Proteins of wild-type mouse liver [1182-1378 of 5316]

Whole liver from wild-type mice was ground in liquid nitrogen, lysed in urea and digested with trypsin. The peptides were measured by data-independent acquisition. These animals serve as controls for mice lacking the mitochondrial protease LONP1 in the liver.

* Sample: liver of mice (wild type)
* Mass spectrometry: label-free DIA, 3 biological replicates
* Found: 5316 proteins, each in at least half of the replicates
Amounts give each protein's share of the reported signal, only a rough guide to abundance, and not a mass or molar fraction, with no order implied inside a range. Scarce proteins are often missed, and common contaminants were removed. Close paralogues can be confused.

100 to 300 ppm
ATP-binding cassette sub-family A member 6 (Abca6) [Q8K441]; ATP-binding cassette sub-family C member 2 (Abcc2) [Q8VI47]; ATP-binding cassette sub-family E member 1 (Abce1) [P61222]; sn-1-specific diacylglycerol lipase ABHD11 (Abhd11) [Q8K4F5]; Short/branched chain specific acyl-CoA dehydrogenase, mitochondrial (Acadsb) [Q9DBL1]; Golgi resident protein GCP60 (Acbd3) [Q8BMP6]; Acyl-CoA-binding domain-containing protein 5 (Acbd5) [Q5XG73]; Acyl-CoA synthetase short-chain family member 3, mitochondrial (Acss3) [Q14DH7]; N-acyl-aromatic-L-amino acid amidohydrolase (carboxylate-forming) (Acy3) [Q91XE4]; 1-acyl-sn-glycerol-3-phosphate acyltransferase gamma (Agpat3) [Q9D517]; Adenylate kinase 4, mitochondrial (Ak4) [Q9WUR9]; A-kinase anchor protein 1, mitochondrial (Akap1) [O08715]; Annexin A11 (Anxa11) [P97384]; AP-1 complex subunit gamma-1 (Ap1g1) [P22892].
DNA repair nuclease/redox regulator APEX1 (Apex1) [P28352]; Apolipoprotein B-100 (Apob) [E9Q414]; MICOS complex subunit Mic26 (Apoo) [Q9DCZ4]; cAMP-regulated phosphoprotein 19 (Arpp19) [P56212]; V-type proton ATPase subunit B, brain isoform (Atp6v1b2) [P62814]; Methylglutaconyl-CoA hydratase, mitochondrial (Auh) [Q9JLZ3]; Lipid droplet-regulating VLDL assembly factor AUP1 (Aup1) [P70295]; BRISC and BRCA1-A complex member 2 (Babam2) [Q8K3W0]; Bcl-2-like protein 13 (Bcl2l13) [P59017]; Bone marrow stromal antigen 2 (Bst2) [Q8R2Q8]; Complement C4-B (C4b) [P01029]; F-actin-capping protein subunit alpha-1 (Capza1) [P47753]; Caspase-3 (Casp3) [P70677]; Coiled-coil domain-containing protein 124 (Ccdc124) [Q9D8X2].
PAT complex subunit CCDC47 (Ccdc47) [Q9D024]; Ceramide transfer protein (Cert1) [Q9EQG9]; Complement factor B (Cfb) [P04186]; CDGSH iron-sulfur domain-containing protein 2 (Cisd2) [Q9CQB5]; ATP-dependent clpX-like chaperone, mitochondrial (Clpx) [Q9JHS4]; Clathrin light chain B (Cltb) [Q6IRU5]; Cytidine monophosphate-N-acetylneuraminic acid hydroxylase (Cmah) [Q61419]; Cordon-bleu protein-like 1 (Cobll1) [Q3UMF0]; Coatomer subunit alpha (Copa) [Q8CIE6]; Coatomer subunit gamma-1 (Copg1) [Q9QZE5]; Ubiquinone biosynthesis O-methyltransferase, mitochondrial (Coq3) [Q8BMS4]; Ubiquinone biosynthesis monooxygenase COQ6, mitochondrial (Coq6) [Q8R1S0]; Coronin-1B (Coro1b) [Q9WUM3]; Carboxypeptidase Q (Cpq) [Q9WVJ3].
Lambda-crystallin homolog (Cryl1) [Q99KP3]; Quinone oxidoreductase-like protein 2 (Cryzl2) [Q3UNZ8]; Exportin-2 (Cse1l) [Q9ERK4]; Cystatin-B (Cstb) [Q62426]; Catenin beta-1 (Ctnnb1) [Q02248]; Cullin-4A (Cul4a) [Q3TCH7]; Small ribosomal subunit protein mS29 (Dap3) [Q9ER88]; DAZ-associated protein 1 (Dazap1) [Q9JII5]; m7GpppX diphosphatase (Dcps) [Q9DAR7]; Deoxyribose-phosphate aldolase (Dera) [Q91YP3]; Derlin-2 (Derl2) [Q8BNI4]; Delta(24)-sterol reductase (Dhcr24) [Q8VCH6]; Dehydrogenase/reductase SDR family member 11 (Dhrs11) [Q3U0B3]; Dipeptidyl peptidase 3 (Dpp3) [Q99KK7].
Developmentally-regulated GTP-binding protein 1 (Drg1) [P32233]; Cytoplasmic dynein 1 intermediate chain 2 (Dync1i2) [O88487]; Selenocysteine-specific elongation factor (Eefsec) [Q9JHW4]; EH domain-containing protein 3 (Ehd3) [Q9QXY6]; Eukaryotic translation initiation factor 1 (Eif1) [P48024]; Eukaryotic translation initiation factor 3 subunit H (Eif3h) [Q91WK2]; Eukaryotic translation initiation factor 3 subunit J-A (Eif3j1/Eif3j2) [Q3UGC7]; Eukaryotic translation initiation factor 3 subunit L (Eif3l) [Q8QZY1]; Eukaryotic translation initiation factor 4B (Eif4b) [Q8BGD9]; Eukaryotic translation initiation factor 4E (Eif4e) [P63073]; Eukaryotic translation initiation factor 4 gamma 2 (Eif4g2) [Q62448]; Elongin-C (Eloc) [P83940]; Endonuclease G, mitochondrial (Endog) [O08600]; Erlin-2 (Erlin2) [Q8BFZ9].
RNA-binding protein EWS (Ewsr1) [Q61545]; Acyl-CoA 6-desaturase (Fads2) [Q9Z0R9]; Phenylalanine--tRNA ligase beta subunit (Farsb) [Q9WUA2]; Fibrous sheath-interacting protein 2 (Fsip2) [A2ARZ3]; RNA-binding protein FUS (Fus) [P56959]; Trifunctional purine biosynthetic protein adenosine-3 (Gart) [Q64737]; Hexokinase-4 (Gck) [P52792]; Glycerate kinase (Glyctk) [Q8QZY2]; Mannose-1-phosphate guanylyltransferase catalytic subunit beta (Gmppb) [Q8BTZ7]; Glycerol-3-phosphate acyltransferase 1, mitochondrial (Gpam) [Q61586]; Lysosomal cholesterol signaling protein (Gpr155) [A2AWR3]; Gasdermin-D (Gsdmd) [Q9D8T2]; Gelsolin (Gsn) [P13020]; HCLS1-associated protein X-1 (Hax1) [O35387].
Heme-binding protein 1 (Hebp1) [Q9R257]; Porphobilinogen deaminase (Hmbs) [P22907]; Hydroxymethylglutaryl-CoA synthase, cytoplasmic (Hmgcs1) [Q8JZK9]; Estradiol 17-beta-dehydrogenase 11 (Hsd17b11) [Q9EQ06]; 3 beta-hydroxysteroid dehydrogenase/Delta 5-->4-isomerase type 1 (Hsd3b1) [P24815]; Heat shock protein 105 kDa (Hsph1) [Q61699]; Serine protease HTRA2, mitochondrial (Htra2) [Q9JIY5]; Hydrocephalus-inducing protein (Hydin) [Q80W93]; Insulin-degrading enzyme (Ide) [Q9JHR7]; Isocitrate dehydrogenase [NAD] subunit gamma 1, mitochondrial (Idh3g) [P70404]; Integrin beta-1 (Itgb1) [P09055]; Alpha-ketoglutarate dehydrogenase component 4 (Kgd4) [Q9CQX8]; Importin subunit alpha-4 (Kpna3) [O35344]; LIM domain and actin-binding protein 1 (Lima1) [Q9ERG0].
LIM and senescent cell antigen-like-containing domain protein 1 (Lims1) [Q99JW4]; Lipoma-preferred partner homolog (Lpp) [Q8BFW7]; Alpha-2-macroglobulin receptor-associated protein (Lrpap1) [P55302]; Dual specificity mitogen-activated protein kinase kinase 4 (Map2k4) [P47809]; Microtubule-associated protein 4 (Map4) [P27546]; Myristoylated alanine-rich C-kinase substrate (Marcks) [P26645]; Methionine--tRNA ligase, cytoplasmic (Mars1) [Q68FL6]; Methionine adenosyltransferase 2 subunit beta (Mat2b) [Q99LB6]; Malignant T-cell-amplified sequence 1 (Mcts1) [Q9DB27]; Monoglyceride lipase (Mgll) [O35678]; Glutathione S-transferase 3, mitochondrial (Mgst3) [Q9CPU4]; Melanoma inhibitory activity protein 2 (Mia2) [Q91ZV0]; Corrinoid adenosyltransferase MMAB (Mmab) [Q9D273]; Small ribosomal subunit protein mS27 (Mrps27) [Q8BK72].
Small ribosomal subunit protein uS9m (Mrps9) [Q9D7N3]; Ribosome-recycling factor, mitochondrial (Mrrf) [Q9D6S7]; Protein LYRIC (Mtdh) [Q80WJ7]; Myb-binding protein 1A (Mybbp1a) [Q7TPV4]; Myosin light chain 1/3, skeletal muscle isoform (Myl1) [P05977]; Myosin regulatory light chain 12B (Myl12b) [Q3THE2]; N-acetyltransferase 8F1 (Nat8f1) [Q9JIZ0]; ATP-dependent (S)-NAD(P)H-hydrate dehydratase (Naxd) [Q9CZ42]; Cysteine desulfurase (Nfs1) [Q9Z1J3]; NFU1 iron-sulfur cluster scaffold homolog, mitochondrial (Nfu1) [Q9QZ23]; Glycylpeptide N-tetradecanoyltransferase 1 (Nmt1) [O70310]; Nicotinamide N-methyltransferase (Nnmt) [O55239]; Nucleolar protein 56 (Nop56) [Q9D6Z1]; Nucleolar protein 58 (Nop58) [Q6DFW4].
NPC intracellular cholesterol transporter 2 (Npc2) [Q9Z0J0]; Platelet-activating factor acetylhydrolase IB subunit beta (Pafah1b1) [P63005]; Protein PALS2 (Pals2) [Q9JLB0]; Protein mono-ADP-ribosyltransferase PARP9 (Parp9) [Q8CAS9]; PDZ and LIM domain protein 5 (Pdlim5) [Q8CI51]; Pyridoxal kinase (Pdxk) [Q8K183]; Peroxisomal membrane protein 11C (Pex11g) [Q6P6M5]; Polymeric immunoglobulin receptor (Pigr) [O70570]; Phosphatidylinositol transfer protein beta isoform (Pitpnb) [P53811]; Pyruvate kinase PKM (Pkm) [P52480]; Polymerase delta-interacting protein 2 (Poldip2) [Q91VA6]; Inorganic pyrophosphatase 2, mitochondrial (Ppa2) [Q91VM9]; Protein phosphatase 1 regulatory subunit 7 (Ppp1r7) [Q3UM45]; Prolyl endopeptidase (Prep) [Q9QUR6].
Protein PRRC1 (Prrc1) [Q3UPH1]; 26S proteasome non-ATPase regulatory subunit 9 (Psmd9) [Q9CR00]; Polypyrimidine tract-binding protein 3 (Ptbp3) [Q8BHD7]; Prostaglandin E synthase 2 (Ptges2) [Q8BWM0]; Peroxisomal membrane protein 2 (Pxmp2) [P42925]; Ras-related protein Rab-18 (Rab18) [P35293]; Ras-related protein Rab-1B (Rab1b) [Q9D1G1]; Ras-related C3 botulinum toxin substrate 1 (Rac1) [P63001]; Ras-related protein Rap-1A (Rap1a) [P62835]; RNA-binding protein 14 (Rbm14) [Q8C2Q3]; Aminopeptidase B (Rnpep) [Q8VCT3]; Large ribosomal subunit protein uL29 (Rpl35) [Q6ZWV7]; Large ribosomal subunit protein eL39 (Rpl39) [P62892]; RuvB-like 1 (Ruvbl1) [P60122].
Deoxynucleoside triphosphate triphosphohydrolase SAMHD1 (Samhd1) [Q60710]; Sorting and assembly machinery component 50 homolog (Samm50) [Q8BGH2]; Serine dehydratase-like (Sdsl) [Q8R238]; Protein SEC13 homolog (Sec13) [Q9D1M0]; Translocation protein SEC62 (Sec62) [Q8BU14]; Splicing factor 3B subunit 1 (Sf3b1) [Q99NB9]; Splicing factor, proline- and glutamine-rich (Sfpq) [Q8VIJ6]; Sphingosine-1-phosphate lyase 1 (Sgpl1) [Q8R0X7]; NAD-dependent protein deacetylase sirtuin-3 (Sirt3) [Q8R104]; Peroxisomal membrane protein PMP34 (Slc25a17) [O70579]; Sulfate anion transporter 1 (Slc26a1) [P58735]; NHP2-like protein 1 (Snu13) [Q9D0T1]; Sorting nexin-3 (Snx3) [O70492]; Sorting nexin-9 (Snx9) [Q91VH2].
Sorbin and SH3 domain-containing protein 1 (Sorbs1) [Q62417]; Spectrin beta chain, non-erythrocytic 1 (Sptbn1) [Q62261]; Signal recognition particle 14 kDa protein (Srp14) [P16254]; Signal recognition particle 9 kDa protein (Srp9) [P49962]; Serine/arginine-rich splicing factor 10 (Srsf10) [Q9R0U0]; Signal transducer and activator of transcription 2 (Stat2) [Q9WVL2]; Signal transducer and activator of transcription 5B (Stat5b) [P42232]; Starch-binding domain-containing protein 1 (Stbd1) [Q8C7E7]; Serine-threonine kinase receptor-associated protein (Strap) [Q9Z1Z2]; Succinyl-CoA:glutarate CoA-transferase (Sugct) [Q7TNE1]; Surfeit locus protein 1 (Surf1) [P09925]; Transcription factor A, mitochondrial (Tfam) [P40630]; Thyroid hormone receptor-associated protein 3 (Thrap3) [Q569Z6]; Mitochondrial import inner membrane translocase subunit TIM44 (Timm44) [O35857].
Tight junction protein 1 (Tjp1) [P39447]; Transmembrane emp24 domain-containing protein 2 (Tmed2) [Q9R0Q3]; Tropomodulin-3 (Tmod3) [Q9JHJ0]; Torsin-1A-interacting protein 1 (Tor1aip1) [Q921T2]; Torsin-1A-interacting protein 2 (Tor1aip2) [Q8BYU6]; Tropomyosin alpha-4 chain (Tpm4) [Q6IRU2]; Transcription intermediary factor 1-beta (Trim28) [Q62318]; Translin (Tsn) [Q62348]; Ubiquitin/ISG15-conjugating enzyme E2 L6 (Ube2l6) [Q9QZU9]; NEDD8-conjugating enzyme Ubc12 (Ube2m) [P61082]; UDP-glucose:glycoprotein glucosyltransferase 1 (Uggt1) [Q6P5E4]; Beta-ureidopropionase (Upb1) [Q8VC97]; Vesicle-associated membrane protein 8 (Vamp8) [O70404]; Vacuolar protein sorting-associated protein 29 (Vps29) [Q9QZ88].
Xaa-Pro aminopeptidase 1 (Xpnpep1) [Q6P1B1].